Bacillus subtilis msrB (Peptide methionine sulfoxide reductase MsrB)

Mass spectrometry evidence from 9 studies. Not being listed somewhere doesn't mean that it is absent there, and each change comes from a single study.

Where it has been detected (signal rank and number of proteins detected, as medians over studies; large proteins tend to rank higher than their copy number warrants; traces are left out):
pellicle biofilm: rank 730 of 2500 (1 study)
spores and germinating cells: rank 630 of 1500 (1 study)
cultured cells: rank 860 of 1700 (5 studies, 580 to 1200)
spores: rank 890 of 1500 (2 studies, 580 to 1200)

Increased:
3% ethanol (60 min) vs untreated, in Bacillus subtilis PY79 wild-type cells: 3.4x (n=3)
3% ethanol (60 min) vs untreated, in stressosome deletion strain, in Bacillus subtilis PY79 cells with clean deletion of rsbRA-rsbS and all other stressosome components: 4.8x (n=3)
3% ethanol (60 min) vs untreated, in rsbRA/rsbS stop-codon strain, in Bacillus subtilis PY79 cells with stop codons in rsbRA and rsbS and deletion of other stressosome components: 5.3x (n=3)
60 min at 54 °C vs before heat shock, wild type, in Bacillus subtilis cultures grown in LB medium at 37 °C: 2.3x (n=3)
transition phase vs late exponential phase, wild type, in Bacillus subtilis 168 cells grown in LB: 1.5x (n=4)
transition phase vs late exponential phase, ymcA deletion, in Bacillus subtilis 168 cells grown in LB: 1.6x (n=4)
ymcA deletion vs (p)ppGpp0 parent, late exponential phase, in Bacillus subtilis 168 cells grown in LB: 1.5x (n=4)
20 h vs 8 h of biofilm growth, in pellicle biofilm of Bacillus subtilis NCIB 3610: 1.8x (n=3)
32 h vs 8 h of biofilm growth, in pellicle biofilm of Bacillus subtilis NCIB 3610: 1.7x (n=3)

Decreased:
moderate high-pressure superdormant spores vs initial dormant spores, in spores of Bacillus subtilis strain PS533: 1.7x (n=4)